# Trypanosoma cruzi Tc00.1047053511867.190 – Tubulin gamma chain [Q4DKP7]

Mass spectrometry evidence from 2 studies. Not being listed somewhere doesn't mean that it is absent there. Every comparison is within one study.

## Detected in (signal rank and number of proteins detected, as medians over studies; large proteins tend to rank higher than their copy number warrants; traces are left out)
- cultured cells (Trypanosoma cruzi with Rattus norvegicus)  no. 820 of 3100 (1 study)
- amastigotes  no. 1600 of 4700 (1 study)
- cultured cells  no. 1600 of 3200 (1 study)
- epimastigotes  no. 3700 of 7500 (1 study)

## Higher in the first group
- amastigotes vs epimastigotes, in Trypanosoma cruzi Sylvio X10 amastigotes purified from infected H9-C2 cardiomyocyte cultures vs Trypanosoma cruzi Sylvio X10 epimastigotes from axenic culture: 2.5× (n=4)
- cell-derived trypomastigotes vs epimastigotes, in Trypanosoma cruzi Sylvio X10 cell culture-derived trypomastigotes from infected H9-C2 cardiomyocyte cultures vs Trypanosoma cruzi Sylvio X10 epimastigotes from axenic culture: 1.4× (n=4)